**Fumarylacetoacetase (fah) in Danio rerio [A0A8M9PNK3]**

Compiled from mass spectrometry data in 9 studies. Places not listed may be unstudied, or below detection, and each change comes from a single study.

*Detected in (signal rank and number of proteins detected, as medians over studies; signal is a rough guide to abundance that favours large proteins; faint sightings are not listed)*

  liver  #100 of 3000 (2 studies, 72 to 130)
  gut  #63 of 480 (1 study)
  larva  #1200 of 6000 (1 study)
  PAC2 cells  #1300 of 6400 (1 study)
  sperm  #1500 of 4700 (1 study)
  larval trunk  #2000 of 5700 (1 study)
  embryo  #1900 of 4600 (2 studies, 970 to 2900)

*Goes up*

  day 14 (stationary phase) vs day 8 (exponential phase) [zebrafish PAC2 embryonic cell line cultured cells]: 1.9× (n=4)
  day 18 (early stationary phase) vs day 7 (mid-exponential phase) [zebrafish PAC2 embryonic cell line cultured cells]: 2× (n=3)

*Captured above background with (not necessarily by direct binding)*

  AHA-labeled (4 mM, 48 h) vs unlabeled control [BONCAT (DBCO-agarose click) pull-downs from whole zebrafish larvae]: 25× (n=3)
  AHA-labeled (12 h, day) vs unlabeled control [BONCAT (DBCO-agarose click) pull-downs from whole zebrafish larvae]: quantified only in AHA day (n=3)
  AHA-labeled (12 h, night) vs unlabeled control [BONCAT (DBCO-agarose click) pull-downs from whole zebrafish larvae]: quantified only in AHA night (n=3)